LMBRD2 – G-protein coupled receptor-associated protein LMBRD2 in Homo sapiens

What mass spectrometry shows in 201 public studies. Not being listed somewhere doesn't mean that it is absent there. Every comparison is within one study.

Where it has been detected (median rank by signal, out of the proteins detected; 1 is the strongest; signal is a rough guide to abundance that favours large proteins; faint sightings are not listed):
- CA1 region of hippocampus	rank 1900 of 5300 (1 study)
- skin-derived mast cells	rank 1700 of 4100 (1 study)
- Flp-In 293 cells	rank 2400 of 7700 (1 study)
- Ishikawa cells	rank 2400 of 6800 (1 study)
- perirhinal cortex	rank 2000 of 4900 (1 study)
- COR-L24 cells	rank 2700 of 8500 (1 study)
- hippocampus	rank 2200 of 5000 (2 studies, 2100 to 2200)
- meninges	rank 1500 of 2400 (1 study)
- cerebral cortex	rank 2400 of 6200 (2 studies, 1800 to 3100)
- THP-1 macrophages	rank 2300 of 5500 (2 studies, 1100 to 3500)
- bile duct	rank 2100 of 4600 (1 study)
- entorhinal cortex	rank 2300 of 4800 (1 study)
- temporal cortex	rank 2300 of 4800 (2 studies)
- pancreatic islets	rank 2800 of 6900 (1 study)
- midbrain organoids	rank 2700 of 6300 (1 study)
- pancreatic neuroendocrine neoplasm	rank 2900 of 7000 (1 study)
- iPSC-derived dopaminergic neurons	rank 3200 of 8800 (1 study)
- Merkel cell carcinoma xenograft tumor (Homo sapiens with Mus musculus)	rank 3600 of 11000 (1 study)
- prefrontal cortex	rank 3200 of 8500 (1 study)
- TT cells	rank 3200 of 8100 (1 study)
- SiHa cells (Homo sapiens with Human papillomavirus type 16)	rank 2200 of 3900 (1 study)
- premotor cortex	rank 2200 of 3700 (1 study)
- NCI-H929 cells	rank 3300 of 8500 (1 study)
- valve interstitial cells	rank 3200 of 7600 (1 study)
- LM2 cells	rank 3200 of 7400 (1 study)
- MCF7 and T47D cells	rank 3300 of 7400 (1 study)
- OCI-Ly1 cells	rank 3400 of 7900 (1 study)
- low-grade serous ovarian cancer cells	rank 2300 of 3400 (1 study)
- fibroblasts	rank 3400 of 7300 (1 study)
- anterior lens capsule	rank 2900 of 5500 (1 study)
- cerebellum	rank 2500 of 3700 (1 study)
- myotubes	rank 2800 of 4800 (1 study)
- VCaP cells	rank 3400 of 7100 (1 study)
- JJN-3 cells	rank 3800 of 8400 (1 study)
- SNU-C5 cells (Homo sapiens with Escherichia coli)	rank 3900 of 9100 (1 study)
- MV4-11 cells	rank 3500 of 7400 (1 study)
- SK-N-BE(2) cells	rank 3600 of 7600 (1 study)
- HFFF2 cells (Homo sapiens with Human betaherpesvirus 5)	rank 3400 of 6800 (1 study)
- HT-29 cells	rank 3400 of 6800 (3 studies, 1100 to 6700)
- exocrine pancreas	rank 3200 of 5800 (2 studies, 2400 to 4000)
- fibroblasts (Homo sapiens with human cytomegalovirus)	rank 3400 of 6600 (1 study)
- OCI-AML3 cells	rank 2800 of 4300 (1 study)
- SNU-C5 cells	rank 3800 of 8000 (1 study)
- AML cells	rank 3300 of 6200 (2 studies, 2600 to 4000)
- THP-1 macrophages (Homo sapiens with Vaccinia virus)	rank 3600 of 7200 (1 study)
- iPSC-derived cortical neurons	rank 2900 of 4600 (1 study)
- A549 cells	rank 3700 of 7200 (3 studies, 3500 to 4500)
- head and neck squamous cell carcinoma tumor	rank 4200 of 9200 (1 study)
- mesenchymal stem cells	rank 3600 of 6800 (1 study)
- brain	rank 3200 of 5500 (2 studies, 2300 to 4100)
- dermal fibroblasts	rank 3700 of 7100 (2 studies, 3000 to 4400)
- BT-20 cells	rank 4000 of 8100 (1 study)
- MFM223 and MDA-MB-231 cells	rank 3700 of 6900 (1 study)
- LX-2 cells	rank 3800 of 7300 (2 studies, 3100 to 4500)
- fibroblasts (Homo sapiens with Murine respirovirus)	rank 3800 of 7300 (1 study)
- SW620 cells	rank 3600 of 6500 (1 study)
- dentate gyrus	rank 3200 of 4900 (1 study)
- hepatocytes	rank 3300 of 5100 (1 study)
- neurons	rank 3500 of 5800 (1 study)
- iPSC-derived neurons	rank 3800 of 6900 (3 studies, 3300 to 4800)
- MM.1S cells	rank 3700 of 6500 (2 studies, 2800 to 4700)
- HEK293T cells	rank 3900 of 7000 (5 studies, 3300 to 6700)
- induced neurons	rank 4100 of 7600 (3 studies, 3800 to 4500)
- OPM-2 cells	rank 4200 of 8100 (1 study)
- NALM-6 cells	rank 4200 of 8100 (1 study)
- HAP1 cells	rank 4300 of 8500 (2 studies, 2500 to 6200)
- HFFF-TERT fibroblasts (Homo sapiens with Human betaherpesvirus 5)	rank 4200 of 7800 (1 study)
- GSC456 glioblastoma stem cells	rank 4000 of 7000 (1 study)
- HEK293 Flp-In cells	rank 4400 of 8400 (1 study)
- bladder cancer cell lines	rank 3400 of 4900 (1 study)
- HFFF2 cells	rank 4000 of 6700 (1 study)
- foreskin fibroblasts	rank 4200 of 7200 (1 study)
- MDA-MB-231 cells	rank 4300 of 7700 (7 studies, 3800 to 6100)
- CD4+ CAR-T cells	rank 3500 of 5100 (1 study)
- KCNR cells	rank 4600 of 8700 (1 study)
- U937 cells	rank 4200 of 7300 (1 study)
- K562 cells	rank 4300 of 7500 (7 studies, 3000 to 5900)
- Caco-2 cells	rank 3600 of 5200 (1 study)
- double-positive cells	rank 3800 of 5800 (1 study)
- A549 cells (Homo sapiens with Influenza A virus)	rank 4700 of 8600 (1 study)
- cortical organoids	rank 3900 of 6100 (1 study)
- liver spheroids	rank 3900 of 5900 (1 study)
- mesangial cells	rank 4200 of 6800 (1 study)
- HMy2.C1R cells	rank 4500 of 7700 (1 study)
- THP-1 cells	rank 4300 of 7100 (1 study)
- renal proximal tubular epithelial cells	rank 4200 of 6400 (1 study)
- cervical squamous cell carcinoma cells	rank 4200 of 6300 (1 study)
- SH-SY5Y cells	rank 4900 of 8700 (5 studies, 3400 to 5500)
- jejunal enterocytes	rank 4100 of 6200 (1 study)
- iPSC-derived microglia	rank 4200 of 6500 (1 study)
- HFFF-TERT fibroblasts (Homo sapiens with human cytomegalovirus)	rank 4500 of 7300 (1 study)
- 1BR3-hTERT cells	rank 4500 of 7400 (1 study)
- SEM cells	rank 4800 of 8100 (1 study)
- iPSC-derived astrocytes (Homo sapiens with JC polyomavirus)	rank 4600 of 7600 (1 study)
- hepatic stellate cells	rank 4200 of 6400 (1 study)
- LP-1 cells	rank 4800 of 8100 (1 study)
- renal proximal tubular epithelial cells (Homo sapiens with BK polyomavirus)	rank 4300 of 6400 (1 study)
- NCI-H1975 cells	rank 4700 of 7900 (1 study)
- articular chondrocytes	rank 4500 of 7200 (1 study)
- MAST109 cells	rank 5000 of 8700 (1 study)
- cerebral organoids	rank 4700 of 7700 (2 studies, 4300 to 5000)
- A431 cells	rank 4800 of 7900 (1 study)
- NB1 cells	rank 4900 of 8300 (2 studies, 3200 to 6600)
- cancer-associated fibroblasts	rank 4300 of 6400 (1 study)
- SUM159PT cells	rank 4600 of 7200 (1 study)
- pancreatic tumor	rank 5000 of 8200 (2 studies, 4800 to 5200)
- Jurkat cells	rank 4800 of 7500 (6 studies, 1300 to 5300)
- cancer cell lines	rank 4500 of 6600 (1 study)
- CD4+ T cells	rank 4900 of 7700 (1 study)
- LPS141 cells	rank 5100 of 8200 (1 study)
- ARPE-19 cells	rank 5100 of 8300 (1 study)
- MCF-7 cells	rank 4900 of 7800 (6 studies, 4100 to 5500)
- T-REx-293 cells	rank 5400 of 8900 (1 study)
- BE(2)-C cells	rank 4900 of 7400 (1 study)
- SaOS-2 cells	rank 4800 of 7000 (1 study)
- HEK293 cells	rank 5200 of 8200 (9 studies, middle half 3500 to 6100)
- Calu-3 cells (Homo sapiens with Severe acute respiratory syndrome coronavirus 2)	rank 5000 of 7400 (1 study)
- HT-1080 cells	rank 5600 of 8900 (1 study)
- lung	rank 5900 of 9800 (2 studies, 5800 to 6000)
- iPSC-derived neural cells	rank 5500 of 8300 (1 study)
- Huh7 cells	rank 5900 of 9800 (3 studies, 2200 to 6200)
- 1321N1 cells	rank 6300 of 11000 (1 study)
- iPSC-derived retinal pigment epithelium	rank 5300 of 7600 (1 study)
- SK-MEL-147 cells	rank 5500 of 8000 (1 study)
- NCI-H660 cells	rank 6000 of 9500 (1 study)
- iPSC-derived macrophages	rank 5900 of 9100 (1 study)
- Mast97 cells	rank 5800 of 8700 (1 study)
- kidney tubular epithelial cells	rank 6200 of 9200 (1 study)
- LS180 cells	rank 7000 of 11000 (1 study)
- colorectal tumor	rank 6800 of 10000 (1 study)

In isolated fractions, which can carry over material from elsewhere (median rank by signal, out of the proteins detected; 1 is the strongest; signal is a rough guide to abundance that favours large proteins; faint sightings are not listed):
- myeloma cell lines, cell surface	rank 170 of 850 (1 study)
- B-ALL cell lines, cell surface	rank 190 of 750 (1 study)
- NB-EBC1 cells, plasma membrane	rank 1200 of 5000 (1 study)
- IMR-5 cells, plasma membrane	rank 1300 of 4500 (1 study)
- NBL-S cells, plasma membrane	rank 1400 of 4800 (1 study)
- metastatic melanoma tissue, extracellular vesicles	rank 1700 of 6000 (1 study)

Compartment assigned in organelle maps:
- Golgi apparatus, including endosome and lysosome (UniProt gives cell membrane)	HCC827 cells, MCF7 cells, NCI-H322 cells, U251 cells

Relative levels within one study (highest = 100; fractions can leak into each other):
- HCC70 cells 100, HCC1937 cells 80, HCC1954 cells 71, SK-BR-3 cells 68, down to LCC2 cells 45
- HCC1419 cells 100, BT-20 cells 96, T47D cells 82, MCF7 cells 73, down to SUM149PT cells 43
- BV-173 cells cell surface 100, SEM cells cell surface 70, SUP-B15 cells cell surface 68, KOPN-8 cells cell surface 65, down to RS4;11 cells cell surface 27
- COG-LL-394h cells 100, COG-LL-355h cells 94, TALL-104 cells 82, TMD5 cells 79, down to 697 cells 42
- COR-L24 cells 100, TT cells 65, KYSE-270 cells 6, SU.86.86 cells 3
- fractions of HEK293T cells: REEP5-positive ER membrane vesicles 100, microsomes 78, whole 20

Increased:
- 22Rv1 prostate cancer cells vs benign RWPE-1 cells, both in MEM — human 22Rv1 prostate cancer cells vs human RWPE-1 benign prostate epithelial cells — 2.1-fold (n=3)
- cortical organoids (IDMA medium) vs undifferentiated iPSCs — 10-week cortical organoids differentiated from human induced pluripotent stem cells vs human induced pluripotent stem cells (UCLiOO017-A-1 line) — quantified only in IDMA organoid (n=3)
- cortical organoids (BrainPhys medium) vs undifferentiated iPSCs — 10-week cortical organoids differentiated from human induced pluripotent stem cells vs human induced pluripotent stem cells (UCLiOO017-A-1 line) — quantified only in BrainPhys organoid (n=3)
- FBL knockdown vs scrambled control, 96 h — cultured human cells — 1.4-fold (n=3)
- STM METTL3 inhibitor vs DMSO — cultured human cells — 1.4-fold (n=4)
- embryoid body differentiation vs undifferentiated stem cells — embryoid bodies differentiated from human HS980 embryonic stem cells vs human HS980 embryonic stem cells — 1.5-fold (n=3)
- 5 µM FRB44 vs untreated — patient-derived GNS166 glioma stem cells cultured as adherent neural stem cell cultures — 2.4-fold (n=4)
- 5 µM FRB56 vs untreated — patient-derived GNS166 glioma stem cells cultured as adherent neural stem cell cultures — 2.3-fold (n=4)
- YRDC knockdown vs control knockdown, both in high threonine medium — human GSC456 glioblastoma stem cells — 1.5-fold (n=4)
- gefitinib-resistant HCC827/GR vs parental HCC827 — human HCC827 lung adenocarcinoma cells — 2.3-fold (n=3)
- ATP5F1B knockout vs wild type — human HEK293 cells — 1.5-fold (n=3)
- doxycycline-induced SPG7 E409Q vs uninduced (DMSO) — human HEK cells with inducible His-tagged SPG7 — 1.6-fold (n=5)
- 14 days on 2D polystyrene vs day 0 — CD34-positive hematopoietic stem cells from mobilized peripheral blood of healthy donors, expanded in vitro — 1.7-fold (n=4)
- vaccinia virus infection (18 h) vs mock — human HFFF-TERT fibroblasts, cell-surface glycoprotein enrichment — 1.8-fold (n=2)
- Torin2 (24 h) vs DMSO — human HMC3 microglial cells — 1.9-fold (n=3)
- induced hepatocytes vs iPSCs, both control — induced hepatocytes differentiated from human iPSCs in culture vs human induced pluripotent stem cells — quantified only in iHep control (n=5)
- day 1 vs day 0 of neuronal differentiation — H9 human embryonic stem cells differentiating into induced neurons by NGN2 induction — 2.3-fold (n=2)
- day 2 vs day 0 of neuronal differentiation — H9 human embryonic stem cells differentiating into induced neurons by NGN2 induction — 3.8-fold (n=2)
- day 4 vs day 0 of neuronal differentiation — H9 human embryonic stem cells differentiating into induced neurons by NGN2 induction — 4.1-fold (n=2)
- day 6 vs day 0 of neuronal differentiation — H9 human embryonic stem cells differentiating into induced neurons by NGN2 induction — 4.7-fold (n=2); this study has 3 more such comparisons
- day 7 of neuronal induction vs undifferentiated iPSCs — human iPSC-derived cells carrying doxycycline-inducible NGN2, cultured feeder-free — 18-fold (n=3)
- day 14 of neuronal induction vs undifferentiated iPSCs — human iPSC-derived cells carrying doxycycline-inducible NGN2, cultured feeder-free — 20-fold (n=3)
- day 17 of differentiation vs day 0 — human induced pluripotent stem cells differentiated into keratinocytes in culture — 2.5-fold (n=5)
- day 7 of differentiation vs day 0 iPSCs — human Ff-I01 iPSCs differentiated into hepatocyte-like cells in 2D culture — 1.8-fold (n=3)
- day 9 of differentiation vs day 0 iPSCs — human Ff-I01 iPSCs differentiated into hepatocyte-like cells in 2D culture — 2-fold (n=3)
- day 11 of differentiation vs day 0 iPSCs — human Ff-I01 iPSCs differentiated into hepatocyte-like cells in 2D culture — 2.6-fold (n=3)
- day 13 of differentiation vs day 0 iPSCs — human Ff-I01 iPSCs differentiated into hepatocyte-like cells in 2D culture — 3.7-fold (n=3); this study has 2 more such comparisons
- pitavastatin (24 h) vs DMSO, in LacZ-expressing cells — chronically BRAF-inhibitor adapted human K029A melanoma cells — 2.1-fold (n=3)
- ATP6V1E1 knockdown vs non-targeting control — lysosomes isolated by Lyso-IP from human K562 CRISPRi cells (total lysosomal extract) — 1.4-fold (n=3)
- differentiation day 3 (72 h) vs proliferating myoblasts (day -1) — immortalized human KM155C25 skeletal muscle satellite cells — 1.6-fold (n=3)
- differentiation day 4 (96 h) vs proliferating myoblasts (day -1) — immortalized human KM155C25 skeletal muscle satellite cells — 2.1-fold (n=3)
- LNCaP prostate cancer cells vs benign RWPE-1 cells, both in MEM — human LNCaP prostate cancer cells vs human RWPE-1 benign prostate epithelial cells — 2-fold (n=3)
- compound T (48 h) vs DMSO — human LNCaP cells — 1.6-fold (n=3)
- STARD7 shRNA knockdown vs control shRNA — human MCF7 breast cancer cells — 3.2-fold (n=3)
- tamoxifen-resistant (TAMR) vs parental, both serum-starved and unstimulated — human MCF7 breast cancer cells — 1.5-fold (n=3)
- tamoxifen-resistant (TAMR) cells with 4-hydroxytamoxifen vs parental cells in normal medium — human MCF7 breast cancer cells — 1.6-fold (n=3)
- long-term estrogen deprivation vs parental regular medium — human MCF7 breast cancer cells — 1.9-fold (n=3)
- palbociclib (7 days) vs DMSO, in serum-containing medium — human MDA-MB-231 breast cancer cells — 1.6-fold (n=2)
- palbociclib (7 days) vs DMSO, serum-free medium for the last 24 h — human MDA-MB-231 breast cancer cells — 1.5-fold (n=3)
- JPH203 vs untreated — human MIA PaCa-2 pancreatic cancer cells — 1.4-fold (n=3)
- IGF1 supplementation vs none, day 3 of differentiation — primary human myotubes differentiated in culture from skeletal muscle myoblasts in serum-free medium — 2.6-fold (n=4)
- IGF1 supplementation vs none, day 5 of differentiation — primary human myotubes differentiated in culture from skeletal muscle myoblasts in serum-free medium — 2.1-fold (n=4)
- day 10 vs day 1 of differentiation, without IGF1 — primary human myotubes differentiated in culture from skeletal muscle myoblasts in serum-free medium — 16-fold (n=4)
- day 10 vs day 1 of differentiation, with IGF1 — primary human myotubes differentiated in culture from skeletal muscle myoblasts in serum-free medium — 14-fold (n=4)
- sotorasib plus JWJ-01-306 vs sotorasib alone (3 days) — human pancreatic ductal adenocarcinoma cells — 1.6-fold (n=3)
- day 3 vs day 0 of neuronal induction, 2D culture — human ReNcell neural stem cells differentiated into neurons — 1.7-fold (n=2)
- day 8 vs day 0 of neuronal induction, 2D culture — human ReNcell neural stem cells differentiated into neurons — 2.2-fold (n=2)
- day 18 vs day 0 of neuronal induction, 2D culture — human ReNcell neural stem cells differentiated into neurons — 2.3-fold (n=2)
- day 3 vs day 0 of neuronal induction, 3D culture — human ReNcell neural stem cells differentiated into neurons — 1.7-fold (n=2)
- day 18 vs day 0 of neuronal induction, 3D culture — human ReNcell neural stem cells differentiated into neurons — 1.4-fold (n=2)
- CTCF degradation by IAA (48 h) vs untreated — human SEM B-cell acute lymphoblastic leukemia cells carrying an auxin-inducible degron on CTCF — 1.5-fold (n=3)
- rosiglitazone vs DMSO (8 days) — in vitro differentiated human SGBS adipocytes — 1.5-fold (n=3)
- retinoic acid in 10% FBS for 6 days vs undifferentiated — human SH-SY5Y neuroblastoma cells — 2.5-fold (n=3)
- retinoic acid in 3% FBS for 6 days vs undifferentiated — human SH-SY5Y neuroblastoma cells — 3-fold (n=3)
- MPP8 knockout vs non-targeting control — human SK-N-BE2 neuroblastoma cells expressing Cas9 — quantified only in MPP8 knockout (n=3)
- 500 nM decitabine vs untreated — human SKOV3-IP1 ovarian cancer cells — quantified only in decitabine (n=3)
- MZ1-resistant vs parental — human SUM159 breast cancer cells — 2.3-fold (n=4)
- SW620 vs SW480 cells — human SW620 colorectal adenocarcinoma cells vs human SW480 colorectal adenocarcinoma cells — 1.5-fold (n=3)
- MVA infection (4 h) vs mock-infected (4 h) — PMA-differentiated human THP-1 macrophages — 2.5-fold (n=2)
- MVA infection (12 h) vs mock-infected (12 h) — PMA-differentiated human THP-1 macrophages — 3.3-fold (n=2)
- MVA infection with cytosine arabinoside (12 h) vs mock-infected (12 h) — PMA-differentiated human THP-1 macrophages — 3.5-fold (n=2)
- heat-inactivated MVA (12 h) vs mock-infected (12 h) — PMA-differentiated human THP-1 macrophages — 1.8-fold (n=2)
- temozolomide for 3 days vs untreated — human U251 glioblastoma cells under continuous temozolomide treatment — 1.7-fold (n=5)
- temozolomide for 6 days vs untreated — human U251 glioblastoma cells under continuous temozolomide treatment — 1.9-fold (n=5)
- temozolomide for 10 days vs untreated — human U251 glioblastoma cells under continuous temozolomide treatment — 1.5-fold (n=5)

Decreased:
- 25 µM mitragynine (24 h) vs DMSO vehicle — human HT-29 colorectal adenocarcinoma cells — 1.7-fold (n=5)
- 50 µM mitragynine (24 h) vs DMSO vehicle — human HT-29 colorectal adenocarcinoma cells — 1.6-fold (n=5)
- iPSC 201B7 vs parental dermal fibroblasts — human induced pluripotent stem cells 201B7 vs human dermal fibroblasts HDF1388 in culture — 7.3-fold (n=3)
- 100 nM crenolanib vs DMSO control — human MOLM-14 acute myeloid leukemia cells — 1.4-fold (n=3)
- day 120 vs day 40 in hSYN1::dTomato+ neurons — hSYN1::dTomato-positive cells FACS-sorted from telencephalic organoids grown from human H9 dual reporter stem cells — 1.4-fold (n=3)
- 48 h after enzymatic dissociation vs undissociated monolayer — human induced pluripotent stem cell-derived retinal pigment epithelium monolayers — 1.5-fold (n=3)

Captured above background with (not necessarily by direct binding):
- wild-type envelope pull-down vs control pull-down — anti-FLAG pull-downs from human HaCaT keratinocytes expressing FLAG-tagged dengue virus envelope protein — quantified only in HaCaT WT E (n=3)
- E273T envelope pull-down vs control pull-down — anti-FLAG pull-downs from human HaCaT keratinocytes expressing FLAG-tagged dengue virus envelope protein — quantified only in HaCaT E273T (n=3)
- FLAG-ACAD11 pull-down vs empty vector control pull-down — anti-FLAG pull-downs from human HEK293 cells — 7.5-fold (n=5)
- Kir2.1 Δ314-315 mutant BioID vs transmembrane control BioID — BirA*-FLAG bait BioID streptavidin pull-downs from human Flp-In T-REx 293 cells — quantified only in Kir2.1 mutant (n=3)
- SLC6A8 wild-type pull-down vs GFP alone — Strep-Tactin pull-downs from human HEK293 Jump-In cells expressing Strep-HA tagged bait — 23-fold (n=2)
- late endosome/lysosome APEX2 (LAMTOR1) vs cytosolic APEX2 (NES) — streptavidin pull-downs of APEX2-biotinylated proteins from human HEK293T cells — 3.5-fold (n=3)
- wild-type envelope pull-down vs control pull-down — anti-FLAG pull-downs from human Huh7 cells expressing FLAG-tagged dengue virus envelope protein — quantified only in Huh7 WT E (n=3)
- E273T envelope pull-down vs control pull-down — anti-FLAG pull-downs from human Huh7 cells expressing FLAG-tagged dengue virus envelope protein — quantified only in Huh7 E273T (n=3)
- probe PP-2 vs parent compound without probe — biotin-neutravidin enrichments of photo-crosslinked, clicked proteins from human SJSA-1 osteosarcoma cells — quantified only in probe (n=4)
- endocytosed biotinylated capture vs control capture, normoxia — streptavidin pull-downs from human U87MG glioma cells — quantified only in Endocytosed normoxia (n=3)
- endocytosed biotinylated capture vs control capture, hypoxia — streptavidin pull-downs from human U87MG glioma cells — quantified only in Endocytosed hypoxia (n=3)

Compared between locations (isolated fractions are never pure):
- late vs early endosomes, infected without amphotericin B — Homo sapiens A549 cells — 1.8-fold higher (n=3)
- density fraction 4 (endo-lysosomal-enriched EVs) vs fraction 1 (plasma membrane-enriched EVs) — extracellular vesicles isolated by density gradient from postmortem brain tissue of individuals with Alzheimer's disease — 1.7-fold higher (n=8)
- membrane/organelle fraction vs cytosol, resting cells — Homo sapiens CD4+ T cells — 3.5-fold higher (n=3)
- microsomes vs cell lysate — human HEK293T cells expressing cleavable epitope-tagged REEP5 — 3.6-fold higher (n=3)
- microsomes vs cell lysate — human HEK293T cells expressing cleavable epitope-tagged SEC61b — 3.1-fold higher (n=3)
- HT-29 cells vs iPSCs — Homo sapiens — 3.4-fold higher (n=3)
- 100,000 g pellet vs 10,000 g pellet — extracellular vesicles from conditioned medium of human Jurkat cells — 2.6-fold higher (n=3)
- liver sinusoidal endothelial cells vs hepatocytes — Homo sapiens — 7.1-fold lower (n=3)
- islets vs exocrine tissue, non-pregnant — Homo sapiens — 1.7-fold higher (n=6)

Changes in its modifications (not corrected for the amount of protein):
- S685 phosphorylation (Q68DH5): SCF (8 min) vs untreated — human skin-derived mast cells cultured from skin — quantified only in SCF 8 min (n=3)
- S687 phosphorylation (Q68DH5): 10% serum (10 min) vs untreated — human ML-1 cells — 1.9-fold lower (n=4)
- S687 phosphorylation (Q68DH5): vvDD-IL2 vaccinia virus infection vs mock — human PANC-1 pancreatic carcinoma cells — 1.7-fold lower (n=4)
- Y290 phosphorylation (Q68DH5): 30 min anti-IgM stimulation vs unstimulated, both with DMSO solvent — human BL-2 Burkitt lymphoma cells — 1.6-fold higher (n=2)